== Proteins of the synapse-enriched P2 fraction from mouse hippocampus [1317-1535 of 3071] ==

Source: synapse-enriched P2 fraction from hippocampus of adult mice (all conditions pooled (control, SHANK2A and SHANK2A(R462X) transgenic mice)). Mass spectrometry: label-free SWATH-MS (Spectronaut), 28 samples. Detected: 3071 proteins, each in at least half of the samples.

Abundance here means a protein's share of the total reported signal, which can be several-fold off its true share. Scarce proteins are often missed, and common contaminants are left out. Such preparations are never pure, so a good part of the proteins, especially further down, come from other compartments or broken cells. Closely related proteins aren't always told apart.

Rank	Gene	Accession	Name	Abundance (ppm)	Found in	Usual location
1317	Crocc	Q8CJ40	Rootletin	84	28/28	cytoplasm and cytoskeleton
1318	Copa	Q8CIE6	Coatomer subunit alpha	84	28/28	cytoplasm and Golgi
1319	Scamp3	O35609	Secretory carrier-associated membrane protein 3	84	28/28	membrane
1320	Psmd4	O35226	26S proteasome non-ATPase regulatory subunit 4	84	28/28	
1321	Myl12b/Myl9	Q3THE2	Myosin regulatory light chain 12B	83	28/28	
1322	Eci2	Q9WUR2	Enoyl-CoA delta isomerase 2	83	28/28	mitochondrion and peroxisome
1323	Pcyox1l	Q8C7K6	Prenylcysteine oxidase 1-like	83	28/28	secreted
1324	Mtpn	P62774	Myotrophin	83	28/28	cytoplasm and nucleus
1325	Vps26b	Q8C0E2	Vacuolar protein sorting-associated protein 26B	83	28/28	cytoplasm and membrane
1326	Trap1	Q9CQN1	Heat shock protein 75 kDa, mitochondrial	83	28/28	mitochondrion
1327	Exoc7	O35250	Exocyst complex component 7	83	28/28	cytoplasm and cytosol
1328	Dmac2l	Q9CRA7	ATP synthase subunit s, mitochondrial	83	28/28	mitochondrion
1329	Srm	Q64674	Spermidine synthase	83	28/28	
1330	Rnpep	Q8VCT3	Aminopeptidase B	83	28/28	secreted
1331	Lamp1	P11438	Lysosome-associated membrane glycoprotein 1	82	28/28	lysosome and endosome membrane
1332	Ergic1	Q9DC16	Endoplasmic reticulum-Golgi intermediate compartment protein 1	82	28/28	endoplasmic reticulum and Golgi
1333	Vamp7	P70280	Vesicle-associated membrane protein 7	82	28/28	cytoplasmic vesicle and secretory vesicle membrane
1334	Tubb6	Q922F4	Tubulin beta-6 chain	82	28/28	cytoplasm and cytoskeleton
1335	Myo18a	Q9JMH9	Unconventional myosin-XVIIIa	82	28/28	Golgi and cytoplasm
1336	Ptges2	Q8BWM0	Prostaglandin E synthase 2	82	28/28	Golgi and nucleus
1337	Dmtn	Q9WV69	Dematin	82	28/28	cytoplasm and cytosol
1338	Slc23a2	Q9EPR4	Solute carrier family 23 member 2	82	28/28	cell membrane
1339	Tpp2	Q64514	Tripeptidyl-peptidase 2	82	28/28	cytoplasm and nucleus
1340	Pmpca	Q9DC61	Mitochondrial-processing peptidase subunit alpha	81	28/28	mitochondrion
1341	Nmt1	O70310	Glycylpeptide N-tetradecanoyltransferase 1	81	28/28	cytoplasm and cytosol
1342	Rad23b	P54728	UV excision repair protein RAD23 homolog B	81	28/28	nucleus and cytoplasm
1343	Kgd4	Q9CQX8	Alpha-ketoglutarate dehydrogenase component 4	81	28/28	mitochondrion
1344	Psmc1	P62192	26S proteasome regulatory subunit 4	81	28/28	cytoplasm and nucleus
1345	Ogt	Q8CGY8	UDP-N-acetylglucosamine--peptide N-acetylglucosaminyltransferase 110 kDa subunit	81	28/28	cytoplasm and nucleus
1346	Ppp2r5c	Q60996	Serine/threonine-protein phosphatase 2A 56 kDa regulatory subunit gamma isoform	81	28/28	nucleus and chromosome
1347	mt-Nd2	P03893	NADH-ubiquinone oxidoreductase chain 2	81	28/28	mitochondrion
1348	Usp47	Q8BY87	Ubiquitin carboxyl-terminal hydrolase 47	81	28/28	cytoplasm
1349	Kit	P05532	Mast/stem cell growth factor receptor Kit	80	28/28	cell membrane and cytoplasm
1350	Nckipsd	Q9ESJ4	NCK-interacting protein with SH3 domain	80	28/28	nucleus
1351	Gabra2	P26048	Gamma-aminobutyric acid receptor subunit alpha-2	80	28/28	postsynaptic cell membrane and cell membrane
1352	Scai	Q8C8N2	Protein SCAI	80	28/28	membrane and nucleus
1353	Sod1	P08228	Superoxide dismutase [Cu-Zn]	80	28/28	cytoplasm and nucleus
1354	Hagh	Q99KB8	Hydroxyacylglutathione hydrolase, mitochondrial	80	28/28	mitochondrion and cytoplasm
1355	Rpl38	Q9JJI8	Large ribosomal subunit protein eL38	80	28/28	cytoplasm
1356	Eif4a1	P60843	Eukaryotic initiation factor 4A-I	80	28/28	cytoplasm and perinuclear region
1357	Smap2	Q7TN29	Stromal membrane-associated protein 2	80	28/28	cytoplasm
1358	Mix23	Q8R3Q6	Protein MIX23	80	28/28	
1359	Snx1	Q9WV80	Sorting nexin-1	79	28/28	endosome membrane and Golgi
1360	Nlgn2	Q69ZK9	Neuroligin-2	79	28/28	cell membrane and postsynaptic cell membrane
1361	Ralb	Q9JIW9	Ras-related protein Ral-B	79	28/28	cell membrane and midbody
1362	Spg7	Q3ULF4	Mitochondrial inner membrane m-AAA protease component paraplegin	79	28/28	mitochondrion
1363	Dlgap4	B1AZP2	Disks large-associated protein 4	79	28/28	membrane
1364	Diras1	Q91Z61	GTP-binding protein Di-Ras1	79	28/28	cell membrane
1365	Pls3	Q99K51	Plastin-3	79	28/28	cytoplasm
1366	Ttc19	Q8CC21	Tetratricopeptide repeat protein 19, mitochondrial	79	28/28	mitochondrion
1367	Glg1	Q61543	Golgi apparatus protein 1	79	28/28	cell membrane and Golgi
1368	Mecr	Q9DCS3	Enoyl-[acyl-carrier-protein] reductase, mitochondrial	79	28/28	mitochondrion
1369	Psma5	Q9Z2U1	Proteasome subunit alpha type-5	79	28/28	cytoplasm and nucleus
1370	M6pr	P24668	Cation-dependent mannose-6-phosphate receptor	79	28/28	lysosome
1371	Maip1	Q8BHE8	m-AAA protease-interacting protein 1, mitochondrial	79	28/28	mitochondrion
1372	Adh5	P28474	Alcohol dehydrogenase class-3	79	28/28	cytoplasm
1373	Hint1	P70349	Adenosine 5'-monophosphoramidase HINT1	79	28/28	cytoplasm and nucleus
1374	Hnrnph1/Hnrnph2	O35737	Heterogeneous nuclear ribonucleoprotein H	79	28/28	nucleus and nucleoplasm
1375	Fn3k	Q9ER35	Fructosamine-3-kinase	78	28/28	
1376	Adap1	E9PY16	ArfGAP with dual PH domains 1	78	28/28	
1377	Dctn3	Q9Z0Y1	Dynactin subunit 3	78	28/28	cytoplasm and cytoskeleton
1378	Arfip2	Q8K221	Arfaptin-2	78	28/28	Golgi
1379	Chl1	P70232	Neural cell adhesion molecule L1-like protein	78	28/28	cell membrane and secreted
1380	Eif3f	Q9DCH4	Eukaryotic translation initiation factor 3 subunit F	78	28/28	cytoplasm
1381	Ddt	O35215	D-dopachrome decarboxylase	78	28/28	cytoplasm
1382	Cul3	Q9JLV5	Cullin-3	78	28/28	nucleus and Golgi
1383	F3	P20352	Tissue factor	77	28/28	membrane
1384	Slc30a9	Q5IRJ6	Proton-coupled zinc antiporter SLC30A9, mitochondrial	77	28/28	mitochondrion and nucleus
1385	Snx27	Q3UHD6	Sorting nexin-27	77	28/28	early endosome membrane and cytoplasm
1386	Ube2m	P61082	NEDD8-conjugating enzyme Ubc12	77	28/28	
1387	Gucy1b1	O54865	Guanylate cyclase soluble subunit beta-1	77	28/28	cytoplasm
1388	Gde1	Q9JL56	Glycerophosphodiester phosphodiesterase 1	77	28/28	cell membrane and cytoplasmic vesicle membrane
1389	Vars1	Q9Z1Q9	Valine--tRNA ligase	77	28/28	
1390	Agpat3	Q9D517	1-acyl-sn-glycerol-3-phosphate acyltransferase gamma	77	28/28	endoplasmic reticulum and nucleus
1391	Timm23	Q9WTQ8	Mitochondrial import inner membrane translocase subunit Tim23	77	28/28	mitochondrion
1392	Hmgb1	P63158	High mobility group protein B1	77	28/28	nucleus and cytoplasm
1393	Cryab	P23927	Alpha-crystallin B chain	77	28/28	cytoplasm and cytosol
1394	Tfrc	Q62351	Transferrin receptor protein 1	77	28/28	cell membrane and melanosome
1395	Srgap3	Q812A2	SLIT-ROBO Rho GTPase-activating protein 3	77	28/28	
1396	Ajm1	A2AJA9	Apical junction component 1 homolog	76	28/28	apical cell membrane and cell projection
1397	Bcl2l13	P59017	Bcl-2-like protein 13	76	28/28	mitochondrion
1398	Lypla2	Q9WTL7	Acyl-protein thioesterase 2	76	28/28	cytoplasm
1399	Exoc3	Q6KAR6	Exocyst complex component 3	76	28/28	cytoplasm and perinuclear region
1400	Ap3d1	O54774	AP-3 complex subunit delta-1	76	28/28	cytoplasm and Golgi
1401	Ca2	P00920	Carbonic anhydrase 2	76	28/28	cytoplasm and cell membrane
1402	Capns1	O88456	Calpain small subunit 1	76	28/28	cytoplasm and cell membrane
1403	Pdxp	P60487	Chronophin	76	28/28	cytoplasm and cytosol
1404	Cntn2	Q61330	Contactin-2	76	28/28	cell membrane
1405	Psma1	Q9R1P4	Proteasome subunit alpha type-1	76	28/28	cytoplasm and nucleus
1406	Gabra1	P62812	Gamma-aminobutyric acid receptor subunit alpha-1	75	28/28	postsynaptic cell membrane and cell membrane
1407	Dnajb11	Q99KV1	DnaJ homolog subfamily B member 11	75	28/28	endoplasmic reticulum
1408	Mras	O08989	Ras-related protein M-Ras	75	28/28	cell membrane
1409	Atxn10	P28658	Ataxin-10	75	28/28	cytoplasm and perinuclear region
1410	Psmd11	Q8BG32	26S proteasome non-ATPase regulatory subunit 11	75	28/28	
1411	Hsdl1	Q8BTX9	Inactive hydroxysteroid dehydrogenase-like protein 1	75	28/28	mitochondrion
1412	Trim32	Q8CH72	E3 ubiquitin-protein ligase TRIM32	75	28/28	cytoplasm
1413	Camk1d	Q8BW96	Calcium/calmodulin-dependent protein kinase type 1D	75	28/28	cytoplasm and nucleus
1414	Clpp	O88696	ATP-dependent Clp protease proteolytic subunit, mitochondrial	75	28/28	mitochondrion
1415	Iqsec1	Q8R0S2	IQ motif and SEC7 domain-containing protein 1	75	28/28	cytoplasm and nucleus
1416	Inpp5j	P59644	Phosphatidylinositol 4,5-bisphosphate 5-phosphatase A	75	28/28	cytoplasm
1417	Agap3	Q8VHH5	Arf-GAP with GTPase, ANK repeat and PH domain-containing protein 3	74	28/28	cytoplasm
1418	FAM120A	Q6A0A9	Constitutive coactivator of PPAR-gamma-like protein 1	74	28/28	cytoplasm and cell membrane
1419	Wasf3	Q8VHI6	Actin-binding protein WASF3	74	28/28	cytoplasm and cytoskeleton
1420	Stx6	Q9JKK1	Syntaxin-6	74	28/28	Golgi and recycling endosome membrane
1421	Rock2	P70336	Rho-associated protein kinase 2	74	28/28	cytoplasm and cell membrane
1422	Homer2	Q9QWW1	Homer protein homolog 2	74	28/28	cytoplasm and cell membrane
1423	Eif4g2	Q62448	Eukaryotic translation initiation factor 4 gamma 2	74	28/28	
1424	Slc24a2	Q8BUN9	Sodium/potassium/calcium exchanger 2	74	28/28	cell membrane
1425	Ranbp1	P34022	Ran-specific GTPase-activating protein	74	28/28	
1426	Ppif	Q99KR7	Peptidyl-prolyl cis-trans isomerase F, mitochondrial	74	28/28	mitochondrion
1427	Rundc3a	O08576	RUN domain-containing protein 3A	74	28/28	
1428	Magi1	Q6RHR9	Membrane-associated guanylate kinase, WW and PDZ domain-containing protein 1	74	28/28	cytoplasm and cell membrane
1429	Lman1	Q9D0F3	Protein ERGIC-53	74	28/28	endoplasmic reticulum and Golgi
1430	Gmfb	Q9CQI3	Glia maturation factor beta	74	28/28	
1431	Trim3	Q9R1R2	Tripartite motif-containing protein 3	74	28/28	cytoplasm and early endosome
1432	Odr4	Q4PJX1	Protein odr-4 homolog	73	28/28	membrane
1433	Pitpna	P53810	Phosphatidylinositol transfer protein alpha isoform	73	28/28	cytoplasm and nucleus
1434	Eif3b	Q8JZQ9	Eukaryotic translation initiation factor 3 subunit B	73	28/28	cytoplasm and stress granule
1435	Scn3b	Q8BHK2	Sodium channel regulatory subunit beta-3	73	28/28	cell membrane
1436	Vps26a	P40336	Vacuolar protein sorting-associated protein 26A	73	28/28	cytoplasm and endosome membrane
1437	Abhd10	Q6PE15	Palmitoyl-protein thioesterase ABHD10, mitochondrial	73	28/28	mitochondrion
1438	Slc4a7	Q8BTY2	Sodium bicarbonate cotransporter 3	73	28/28	basolateral cell membrane and apical cell membrane
1439	Dock4	P59764	Dedicator of cytokinesis protein 4	73	28/28	cell membrane and cytoplasm
1440	Tppp3	Q9CRB6	Tubulin polymerization-promoting protein family member 3	73	28/28	cytoplasm and cytoskeleton
1441	Dnajc3	Q91YW3	DnaJ homolog subfamily C member 3	73	28/28	endoplasmic reticulum
1442	Lyplal1	Q3UFF7	Lysophospholipase-like protein 1	72	24/28	cytoplasm and cytosol
1443	Madd	Q80U28	MAP kinase-activating death domain protein	72	28/28	cell membrane and cytoplasm
1444	Prxl2b	Q9DB60	Prostamide/prostaglandin F synthase	72	28/28	cytoplasm and cytosol
1445	Naxd	Q9CZ42	ATP-dependent (S)-NAD(P)H-hydrate dehydratase	72	28/28	mitochondrion
1446	Coro1b	Q9WUM3	Coronin-1B	72	28/28	cytoplasm and cytoskeleton
1447	Pip4k2b	Q80XI4	Phosphatidylinositol 5-phosphate 4-kinase type-2 beta	72	28/28	endoplasmic reticulum and cell membrane
1448	Mpp3	O88910	MAGUK p55 subfamily member 3	72	28/28	apical cell membrane and cell membrane
1449	Clasp2	Q8BRT1	CLIP-associating protein 2	72	28/28	cytoplasm and cytoskeleton
1450	Tprg1l	Q9DBS2	Tumor protein p63-regulated gene 1-like protein	72	28/28	cytoplasmic vesicle and secretory vesicle
1451	Tmed7	E9Q7G1	Transmembrane emp24 domain-containing protein 7	72	28/28	
1452	Ptpre	P49446	Receptor-type tyrosine-protein phosphatase epsilon	72	28/28	cell membrane and cytoplasm
1453	Prkacb	P68181	cAMP-dependent protein kinase catalytic subunit beta	72	28/28	cytoplasm and cell membrane
1454	Strap	Q9Z1Z2	Serine-threonine kinase receptor-associated protein	71	28/28	cytoplasm and nucleus
1455	Nfs1	Q9Z1J3	Cysteine desulfurase	71	28/28	mitochondrion
1456	Gmps	Q3THK7	GMP synthase [glutamine-hydrolyzing]	71	28/28	cytoplasm and cytosol
1457	Mtfr1l	Q9CWE0	Mitochondrial fission regulator 1-like	71	28/28	mitochondrion
1458	Dhrs7	Q9CXR1	Dehydrogenase/reductase SDR family member 7	71	28/28	endoplasmic reticulum
1459	Mpi	Q924M7	Mannose-6-phosphate isomerase	71	28/28	cytoplasm
1460	Rhot2	Q8JZN7	Mitochondrial Rho GTPase 2	71	28/28	mitochondrion
1461	Pmm1	O35621	Phosphomannomutase 1	71	28/28	cytoplasm
1462	Slc9a7	Q8BLV3	Sodium/hydrogen exchanger 7	71	28/28	Golgi and recycling endosome membrane
1463	Mlc1	Q8VHK5	Membrane protein MLC1	71	28/28	membrane and cell membrane
1464	Ptprg	Q05909	Receptor-type tyrosine-protein phosphatase gamma	71	28/28	membrane
1465	Crat	P47934	Carnitine O-acetyltransferase	71	28/28	endoplasmic reticulum and peroxisome
1466	Adgrl3	D3YU23	Adhesion G protein-coupled receptor L3	70	28/28	
1467	Lynx1	P0DP60	Ly-6/neurotoxin-like protein 1	70	28/28	cell membrane and cell projection
1468	Psmd12	Q9D8W5	26S proteasome non-ATPase regulatory subunit 12	70	28/28	
1469	Pex14	Q9R0A0	Peroxisomal membrane protein PEX14	70	28/28	peroxisome
1470	Stx8	O88983	Syntaxin-8	70	28/28	membrane
1471	Dgke	Q9R1C6	Diacylglycerol kinase epsilon	70	28/28	membrane and cytoplasm
1472	Caprin1	Q60865	Caprin-1	70	28/28	cytoplasm and cytoplasmic ribonucleoprotein granule
1473	Rapgef2	Q8CHG7	Rap guanine nucleotide exchange factor 2	70	28/28	cytoplasm and perinuclear region
1474	Lnpk	Q7TQ95	Endoplasmic reticulum junction formation protein lunapark	70	28/28	endoplasmic reticulum
1475	Fbxl16	A2RT62	F-box/LRR-repeat protein 16	70	28/28	
1476	Nudt2	P56380	Bis(5'-nucleosyl)-tetraphosphatase [asymmetrical]	70	28/28	
1477	Slc7a14	Q8BXR1	Solute carrier family 7 member 14	70	28/28	lysosome
1478	Gfer	P56213	FAD-linked sulfhydryl oxidase ALR	70	28/28	mitochondrion
1479	Vcam1	P29533	Vascular cell adhesion protein 1	70	28/28	cell membrane and secreted
1480	Iqsec2	Q5DU25	IQ motif and SEC7 domain-containing protein 2	70	28/28	cytoplasm
1481	Arl2	Q9D0J4	ADP-ribosylation factor-like protein 2	70	28/28	mitochondrion and cytoplasm
1482	Apool	Q78IK4	MICOS complex subunit Mic27	69	28/28	mitochondrion
1483	Psmb5	O55234	Proteasome subunit beta type-5	69	28/28	cytoplasm and nucleus
1484	Msrb2	Q78J03	Methionine-R-sulfoxide reductase B2, mitochondrial	69	28/28	mitochondrion
1485	Tfg	Q9Z1A1	TFG protein	69	28/28	
1486	Trappc3	O55013	Trafficking protein particle complex subunit 3	69	28/28	Golgi and endoplasmic reticulum
1487	Clptm1	Q8VBZ3	Putative lipid scramblase CLPTM1	69	28/28	membrane
1488	Specc1	Q5SXY1	Cytospin-B	69	28/28	nucleus and membrane
1489	Ube2d2/Ube2d3/Ube2d2b	P62838	Ubiquitin-conjugating enzyme E2 D2	69	28/28	
1490	Ablim2	Q8BL65	Actin-binding LIM protein 2	69	28/28	cytoplasm
1491	Lactb	Q9EP89	Serine beta-lactamase-like protein LACTB, mitochondrial	69	28/28	mitochondrion
1492	Spcs1	Q9D958	Signal peptidase complex subunit 1	69	26/28	endoplasmic reticulum
1493	Mapk10/Mapk9	Q61831	Mitogen-activated protein kinase 10	69	28/28	cytoplasm and membrane
1494	Necab2	Q91ZP9	N-terminal EF-hand calcium-binding protein 2	69	28/28	cytoplasm and cell projection
1495	Porcn	Q9JJJ7	Protein-serine O-palmitoleoyltransferase porcupine	69	28/28	endoplasmic reticulum
1496	Tspan7	Q62283	Tetraspanin-7	69	28/28	membrane
1497	Tln2	Q71LX4	Talin-2	69	28/28	cytoplasm and cell junction
1498	Tsn	Q62348	Translin	69	28/28	cytoplasm and nucleus
1499	Dock9	Q8BIK4	Dedicator of cytokinesis protein 9	69	28/28	endomembrane system
1500	Dcakd	Q8BHC4	Dephospho-CoA kinase domain-containing protein	69	28/28	
1501	Lamp2	P17047	Lysosome-associated membrane glycoprotein 2	69	28/28	lysosome and endosome membrane
1502	Fgf12	P61329	Fibroblast growth factor 12	69	28/28	nucleus
1503	Prnp	P04925	Major prion protein	69	28/28	cell membrane and Golgi
1504	Glrx3	Q9CQM9	Glutaredoxin-3	69	28/28	cytoplasm and cytosol
1505	Kpna3	O35344	Importin subunit alpha-4	68	28/28	cytoplasm and nucleus
1506	Kcnd2	Q9Z0V2	A-type voltage-gated potassium channel KCND2	68	28/28	cell membrane and cell projection
1507	Slc27a1	Q60714	Long-chain fatty acid transport protein 1	68	28/28	cell membrane and mitochondrion
1508	Crtac1	Q8R555	Cartilage acidic protein 1	68	28/28	secreted and extracellular space
1509	Ubap2l	Q80X50	Ubiquitin-associated protein 2-like	68	28/28	nucleus and chromosome
1510	Slc9a6	A1L3P4	Sodium/hydrogen exchanger 6	68	28/28	endosome membrane and recycling endosome membrane
1511	Rgs7bp	Q8BQP9	Regulator of G-protein signaling 7-binding protein	68	28/28	nucleus and cytoplasm
1512	Enoph1	Q8BGB7	Enolase-phosphatase E1	68	28/28	cytoplasm and nucleus
1513	Sult4a1	P63046	Sulfotransferase 4A1	68	28/28	cytoplasm
1514	Ephx1	Q9D379	Epoxide hydrolase 1	68	28/28	microsome membrane and endoplasmic reticulum
1515	Kiaa0513	Q8R0A7	Uncharacterized protein KIAA0513	68	28/28	
1516	Scn1b	P97952	Sodium channel regulatory subunit beta-1	67	28/28	cell membrane and perikaryon
1517	Slc44a1	Q6X893	Choline transporter-like protein 1	67	28/28	cell membrane and mitochondrion
1518	Rapgef4	Q9EQZ6	Rap guanine nucleotide exchange factor 4	67	28/28	cytoplasm and membrane
1519	Cbr4	Q91VT4	3-oxoacyl-[acyl-carrier-protein] reductase	67	28/28	mitochondrion
1520	Csnk1a1	Q8BK63	Casein kinase I isoform alpha	67	28/28	cytoplasm and cytoskeleton
1521	Ckap5	A2AGT5	Cytoskeleton-associated protein 5	67	28/28	cytoplasm and cytoskeleton
1522	Tomm22	Q9CPQ3	Mitochondrial import receptor subunit TOM22 homolog	67	28/28	mitochondrion
1523	Brk1	Q91VR8	Protein BRICK1	67	28/28	cytoplasm and cytoskeleton
1524	Cd9	P40240	CD9 antigen	67	28/28	cell membrane and membrane
1525	Kcna4	Q61423	Potassium voltage-gated channel subfamily A member 4	66	28/28	cell membrane and cell projection
1526	Rab35	Q6PHN9	Ras-related protein Rab-35	66	28/28	cell membrane and membrane
1527	Bag6	Q9Z1R2	Large proline-rich protein BAG6	66	28/28	cytoplasm and cytosol
1528	Vkorc1l1	Q6TEK5	Vitamin K epoxide reductase complex subunit 1-like protein 1	66	28/28	endoplasmic reticulum
1529	Prmt8	Q6PAK3	Protein arginine N-methyltransferase 8	66	28/28	cell membrane
1530	Sec11a	Q9R0P6	Signal peptidase complex catalytic subunit SEC11A	66	28/28	endoplasmic reticulum
1531	Mcts1	Q9DB27	Malignant T-cell-amplified sequence 1	66	28/28	cytoplasm
1532	Gltp	Q9JL62	Glycolipid transfer protein	66	28/28	cytoplasm
1533	Acat2	Q8CAY6	Acetyl-CoA acetyltransferase, cytosolic	66	28/28	cytoplasm and cytosol
1534	Tmem63b	Q3TWI9	Mechanosensitive cation channel TMEM63B	66	28/28	cell membrane and endoplasmic reticulum
1535	Hgs	Q99LI8	Hepatocyte growth factor-regulated tyrosine kinase substrate	66	28/28	cytoplasm and early endosome membrane